## PRPF6, Pre-mRNA-processing factor 6 in Homo sapiens [O94906] (entries 1 to 233 of 935)

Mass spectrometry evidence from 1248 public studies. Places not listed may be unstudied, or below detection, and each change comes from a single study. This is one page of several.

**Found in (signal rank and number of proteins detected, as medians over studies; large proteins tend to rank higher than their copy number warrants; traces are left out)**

- CHME3 cells; #91 of 3800 (1 study)
- embryoid bodies; #140 of 7200 (1 study)
- SNU-C5 cells (Homo sapiens with Escherichia coli); #280 of 9100 (1 study)
- Flp-In T-REx 293 cells; #280 of 8300 (1 study)
- SNU-C5 cells; #280 of 8000 (1 study)
- iPSC-derived neural cells; #310 of 8300 (1 study)
- K029A cells; #280 of 6600 (1 study)
- T2 cells; #240 of 4700 (1 study)
- OCI-Ly1 cells; #340 of 7900 (1 study)
- iPSC-derived neuronal cells; #330 of 7600 (1 study)
- KM12L4a cells; #290 of 5600 (1 study)
- HaCaT cells (Homo sapiens with Human alphaherpesvirus 1); #300 of 5800 (1 study)
- D283 Med cells; #390 of 9600 (1 study)
- 1BR3-hTERT cells; #350 of 7400 (1 study)
- HFFF-TERT fibroblasts (Homo sapiens with Human betaherpesvirus 5); #340 of 7000 (2 studies, 300 to 390)
- fibroblasts (Homo sapiens with Human betaherpesvirus 5); #350 of 6900 (1 study)
- proximal tubular epithelial cells; #340 of 6400 (1 study)
- NALM-6 cells; #390 of 8100 (1 study)
- HLE-B3 cells; #300 of 4600 (1 study)
- fibroblasts (Homo sapiens with Murine respirovirus); #370 of 7300 (1 study)
- KM12 cells; #330 of 5500 (2 studies, 310 to 340)
- TEX cells; #360 of 6800 (1 study)
- Huh7 cells (Homo sapiens with MERS coronavirus); #370 of 6900 (1 study)
- Burkitt lymphoma tumor; #310 of 4900 (1 study)
- GSC456 glioblastoma stem cells; #390 of 7000 (1 study)
- NCI-H1568 cells; #400 of 7200 (1 study)
- TIG-3 cells; #380 of 6700 (1 study)
- MDA-MB-231-LM2 cells; #360 of 5600 (1 study)
- KBM-7 cells; #410 of 7500 (1 study)
- THP-1 macrophages (Homo sapiens with Vaccinia virus); #410 of 7200 (1 study)
- C-28/I2 cells; #300 of 3800 (1 study)
- frontal lobe; #260 of 3000 (1 study)
- RC-K8 cells; #430 of 7800 (1 study)
- Huh7 cells (Homo sapiens with SARS coronavirus); #400 of 6500 (1 study)
- SK-MEL-2 cells; #400 of 6600 (1 study)
- 293T cells (Homo sapiens with Severe acute respiratory syndrome coronavirus 2); #440 of 7600 (1 study)
- OMM2.3 cells; #290 of 3300 (1 study)
- Hep3B2.1-7 cells; #420 of 6600 (1 study)
- LM2 cells; #450 of 7400 (1 study)
- Merkel cell carcinoma xenograft tumor (Homo sapiens with Mus musculus); #540 of 11000 (1 study)
- MEL202 R625G-DEG cells; #470 of 7900 (1 study)
- acute myeloid leukemia cells; #350 of 4300 (1 study)
- MCF7 and T47D cells; #460 of 7400 (1 study)
- A549 cells (Homo sapiens with Simian adenovirus Y25 with Severe acute respiratory syndrome coronavirus 2); #430 of 6400 (1 study)
- fibroblasts (Homo sapiens with human cytomegalovirus); #460 of 6600 (1 study)
- MOLT-4 cells; #420 of 5600 (2 studies, 210 to 640)
- cervical squamous cell carcinoma cells; #460 of 6300 (1 study)
- 1321N1 cells; #600 of 11000 (1 study)
- N/TERT-1 keratinocytes; #490 of 6900 (1 study)
- iPSC-derived cardioids; #400 of 4600 (1 study)
- Huh7 cells (Homo sapiens with Severe acute respiratory syndrome coronavirus 2); #460 of 5900 (2 studies, 380 to 540)
- HFFF-TERT fibroblasts (Homo sapiens with human cytomegalovirus); #450 of 5800 (1 study)
- KMS-34 cells; #410 of 4700 (1 study)
- mesangial cells; #500 of 6800 (1 study)
- U1 cells (Homo sapiens with Human immunodeficiency virus 1); #480 of 6400 (1 study)
- tumor; #480 of 6200 (1 study)
- pancreatic neuroendocrine neoplasm; #510 of 7000 (1 study)
- SF188 cells; #320 of 2800 (1 study)
- MD55A3 cells; #540 of 7700 (1 study)
- Ewing sarcoma xenograft tumors (Homo sapiens with Mus musculus); #460 of 5600 (1 study)
- MAST109 cells; #580 of 8700 (1 study)
- urothelial tumoroids; #380 of 3800 (1 study)
- HFFF-TERT fibroblasts; #520 of 6900 (2 studies, 400 to 640)
- HFFF-TERT fibroblasts (Homo sapiens with Vaccinia virus); #530 of 6900 (2 studies, 420 to 630)
- naive pluripotent stem cells; #420 of 4300 (1 study)
- LNCaP AI cells; #530 of 6700 (1 study)
- B-ALL cells; #280 of 1800 (1 study)
- astrocytes (Homo sapiens with Human immunodeficiency virus 1 with Severe acute respiratory syndrome coronavirus 2); #490 of 5600 (1 study)
- ovarian clear cell carcinoma cells; #510 of 6100 (1 study)
- SNU-423 cells; #530 of 6600 (1 study)
- KYSE-270 cells; #600 of 8300 (1 study)
- MDA-MB-435 cells; #300 of 2000 (1 study)
- HFFF2 cells (Homo sapiens with Human betaherpesvirus 5); #550 of 6800 (1 study)
- Flp-In 293 cells; #590 of 7700 (1 study)
- Mast97 cells; #630 of 8700 (1 study)
- A549 cells (Homo sapiens with Human adenovirus C serotype 5); #530 of 5600 (1 study)
- CD34+ hematopoietic stem/progenitor cells; #590 of 7000 (1 study)
- astrocytes (Homo sapiens with Severe acute respiratory syndrome coronavirus 2); #530 of 5600 (1 study)
- 451Lu cells; #450 of 4000 (1 study)
- SU.86.86 cells; #640 of 7900 (1 study)
- SK-N-SH cells (Homo sapiens with Severe acute respiratory syndrome coronavirus 2); #490 of 4600 (1 study)
- cancer cell lines; #600 of 6900 (2 studies, 450 to 760)
- LS180 cells; #760 of 11000 (1 study)
- MCF7-TR cells; #410 of 3100 (1 study)
- prostate cancer cells; #620 of 7100 (3 studies, 500 to 1100)
- Caco-2 cells (Homo sapiens with Severe acute respiratory syndrome coronavirus 2); #520 of 5100 (4 studies, 440 to 580)
- RH36 cells; #480 of 4300 (1 study)
- HAP1 cells; #620 of 7000 (12 studies, middle half 320 to 910)
- urothelial tumor cells; #450 of 3700 (1 study)
- JJN-3 cells; #690 of 8400 (1 study)
- KCNR cells; #700 of 8700 (1 study)
- NB1 cells; #690 of 8300 (2 studies, 360 to 1000)
- SCC13 cells; #500 of 4400 (1 study)
- cultured cancer cells; #700 of 8300 (1 study)
- SW480 cells; #620 of 6500 (9 studies, middle half 410 to 950)
- NCI-H929 cells; #710 of 8500 (1 study)
- giant cell tumor of bone cells; #650 of 7000 (1 study)
- urothelial cells (Homo sapiens with BK polyomavirus); #680 of 7500 (1 study)
- urothelial cells; #680 of 7500 (1 study)
- stem cell-derived cerebral organoids; #590 of 5600 (1 study)
- bladder cancer cell lines; #560 of 4900 (1 study)
- iPSC-derived cardiac cells; #660 of 6800 (1 study)
- HBLAK cells; #400 of 2400 (1 study)
- EA.hy926 cells; #720 of 7900 (2 studies, 510 to 920)
- gastric cancer cell lines; #700 of 7500 (1 study)
- SIG-M5 cells; #620 of 5800 (1 study)
- skin tumor; #660 of 6500 (1 study)
- pancreatic cancer cells; #660 of 6300 (3 studies, 470 to 880)
- SD-1 cells; #630 of 5700 (1 study)
- NT2-D1 cells; #580 of 4800 (1 study)
- testis; #520 of 3900 (2 studies, 320 to 720)
- PLB-985 cells; #640 of 5900 (1 study)
- HepAD38 cells; #560 of 4400 (1 study)
- SK-MEL-28 cells; #700 of 7000 (2 studies, 490 to 920)
- JeKo-1 cells; #630 of 5500 (1 study)
- LS1034 cells; #750 of 7900 (1 study)
- peripheral blood mononuclear cells; #650 of 5900 (5 studies, 250 to 2900)
- kidney tubular epithelial cells; #820 of 9200 (1 study)
- UM-UC-3 cells; #550 of 4100 (2 studies, 480 to 620)
- SaOS-2 cells; #630 of 5400 (2 studies, 430 to 830)
- HSMM-C3 cells; #560 of 4100 (1 study)
- NCI-H660 cells; #850 of 9500 (1 study)
- HEL cells; #650 of 5500 (1 study)
- ME-1 cells; #670 of 5800 (1 study)
- MKL-1 cells (Homo sapiens with Merkel cell polyomavirus); #550 of 3900 (1 study)
- MM6 cells; #680 of 5900 (1 study)
- pleura; #660 of 5500 (1 study)
- RD cells; #780 of 7700 (2 studies, 640 to 920)
- medulloblastoma tumor; #810 of 8300 (1 study)
- KG-1 cells; #690 of 6000 (1 study)
- RS4;11 cells; #680 of 5800 (1 study)
- valve interstitial cells; #780 of 7600 (1 study)
- patient-derived glioblastoma cells; #580 of 4100 (1 study)
- SW1990 cells; #760 of 7000 (1 study)
- SEM cells; #820 of 8100 (1 study)
- A549-hACE2 cells (Homo sapiens with Severe acute respiratory syndrome coronavirus 2); #740 of 6700 (1 study)
- peripheral blood AML blasts; #680 of 5500 (1 study)
- pericytes; #740 of 6500 (1 study)
- embryonic stem cells; #770 of 7100 (6 studies, 480 to 3400)
- PNT1A cells; #680 of 5300 (1 study)
- OCI-AML2 cells; #680 of 5200 (2 studies, 580 to 770)
- ARPE-19 cells; #760 of 6600 (2 studies, 620 to 900)
- iPSC-derived astrocytes (Homo sapiens with JC polyomavirus); #820 of 7600 (1 study)
- OV231 cells; #800 of 7200 (1 study)
- OCI-AML5 cells; #720 of 5900 (1 study)
- A549-hACE2 cells; #770 of 6700 (1 study)
- osteosarcoma cells; #800 of 7100 (1 study)
- medulloblastoma; #830 of 7700 (2 studies, 780 to 880)
- A673 cells; #730 of 5900 (2 studies, 480 to 990)
- neural stem cells; #880 of 8400 (2 studies, 820 to 930)
- PL-21 cells; #730 of 5700 (1 study)
- B cells; #640 of 4400 (2 studies, 280 to 1000)
- 293T cells; #710 of 5400 (2 studies, 460 to 960)
- HFFF2 cells; #800 of 6700 (1 study)
- low-grade serous ovarian cancer cells; #570 of 3400 (1 study)
- U937 cells; #720 of 5400 (6 studies, 310 to 970)
- renal proximal tubular epithelial cells (Homo sapiens with BK polyomavirus); #860 of 7500 (1 study)
- A549-ACE2 cells; #750 of 5700 (3 studies, 570 to 1800)
- luminal progenitor cells; #760 of 5800 (1 study)
- SET-2 cells; #770 of 5900 (1 study)
- VCaP cells; #800 of 6300 (2 studies, 400 to 1200)
- pancreatic tumor epithelium; #570 of 3200 (1 study)
- WaGa cells (Homo sapiens with Merkel cell polyomavirus); #660 of 4200 (1 study)
- Calu-3 cells; #880 of 7400 (2 studies, 360 to 1400)
- MIA PaCa-2 cells; #740 of 5200 (11 studies, middle half 630 to 1200)
- dermal microvascular endothelial cells; #830 of 6700 (2 studies, 600 to 1100)
- ventricular zone; #520 of 2600 (1 study)
- SH-SY5Y cells; #870 of 7100 (15 studies, middle half 580 to 960)
- OVCAR-3 cells; #960 of 8700 (2 studies, 680 to 1200)
- UT-7 cells; #790 of 5900 (1 study)
- A549-ACE2 cells (Homo sapiens with Severe acute respiratory syndrome coronavirus 2); #780 of 5700 (3 studies, 630 to 1900)
- peripheral blood leukemia cells; #780 of 5600 (3 studies)
- HepG2 cells; #800 of 6000 (20 studies, middle half 660 to 1000)
- 1411H cells; #470 of 2100 (1 study)
- OCI-AML3 cells; #680 of 4300 (3 studies, 520 to 1800)
- cortical plate; #530 of 2600 (1 study)
- iPSC-derived retinal pigment epithelium; #910 of 7600 (1 study)
- CD4+CCR6+ T cells; #740 of 5000 (1 study)
- retinal pigment epithelium; #880 of 7100 (1 study)
- pancreatic tumor stroma; #460 of 1900 (1 study)
- HT-29 cells; #890 of 7100 (6 studies, 230 to 1400)
- Mono-Mac-6 cells; #810 of 6000 (1 study)
- GAMG cells; #880 of 7000 (2 studies, 800 to 950)
- RKO cells; #760 of 5200 (9 studies, middle half 490 to 820)
- LP-1 cells; #950 of 8100 (1 study)
- renal proximal tubular epithelial cells; #920 of 7500 (1 study)
- Jurkat cells; #790 of 5600 (19 studies, middle half 600 to 1200)
- BT-549 cells; #820 of 5900 (4 studies, 410 to 1900)
- OECM-1 cells; #870 of 6700 (1 study)
- DAOY cells; #820 of 5900 (2 studies, 580 to 1100)
- OVSAHO cells; #760 of 5000 (1 study)
- HUVEC-CS cells; #820 of 5900 (1 study)
- MV4-11 cells; #850 of 6300 (6 studies, 480 to 2000)
- CD8+ CAR-T cells; #860 of 6400 (1 study)
- MDA-MB-468 cells; #810 of 5600 (5 studies, 450 to 1800)
- IGROV1 cells; #780 of 5200 (1 study)
- COR-L24 cells; #1000 of 8500 (1 study)
- hCMEC/D3 cells; #810 of 5500 (2 studies, 270 to 1300)
- T24 cells; #720 of 4400 (4 studies, 450 to 900)
- induced pluripotent stem cells; #910 of 7000 (20 studies, middle half 860 to 1100)
- VM-Cub-1 cells; #540 of 2400 (1 study)
- lung microvascular endothelial cells; #750 of 4600 (1 study)
- NB4 cells; #780 of 4900 (2 studies, 760 to 800)
- SK-BR-3 cells; #830 of 5600 (3 studies, 460 to 1900)
- lymphoma cell lines; #1100 of 9100 (1 study)
- JHOC-5 cells; #930 of 6900 (2 studies, 900 to 950)
- PeTa cells; #680 of 3700 (1 study)
- EOL-1 cells; #870 of 5900 (1 study)
- HCT116 cells; #820 of 5300 (33 studies, middle half 660 to 1000)
- differentiated neural progenitor cells; #870 of 5900 (1 study)
- Hs 578T cells; #850 of 5600 (2 studies, 450 to 1300)
- A549 cells (Homo sapiens with Influenza A virus); #950 of 7100 (4 studies, 340 to 1700)
- SK-N-BE(2) cells (Homo sapiens with Human alphaherpesvirus 3); #850 of 5600 (1 study)
- breast cell lines; #550 of 2300 (1 study)
- T-ALL cells; #790 of 4800 (2 studies, 530 to 1000)
- HaCaT cells; #800 of 4900 (6 studies, 280 to 1400)
- ML-2 cells; #880 of 5800 (1 study)
- lentoid bodies; #1100 of 8700 (1 study)
- Kasumi-1 cells; #770 of 4500 (3 studies, 710 to 910)
- ERα-CALUX cells; #790 of 4700 (1 study)
- ovarian tumor; #990 of 7300 (3 studies, 850 to 1400)
- H1299 cells; #990 of 7300 (3 studies, 690 to 3000)
- AC16 cells (Homo sapiens with Severe acute respiratory syndrome coronavirus 2); #760 of 4400 (1 study)
- synovial membrane; #960 of 7000 (1 study)
- SUM159PT cells; #870 of 5600 (5 studies, 480 to 1500)
- Ewing sarcoma cells; #990 of 7300 (1 study)
- PSN1 cells; #1100 of 8900 (1 study)
- Calu-3 cells (Homo sapiens with Severe acute respiratory syndrome coronavirus 2); #1000 of 7400 (4 studies, 360 to 2300)
- A375 cells; #890 of 5900 (14 studies, middle half 710 to 1200)
- KG-1a cells; #900 of 6000 (1 study)
- TT cells; #1000 of 8100 (1 study)
- SW480 and SW620 cells; #710 of 3700 (1 study)
- A549 cells (Homo sapiens with Influenza B virus); #860 of 5300 (1 study)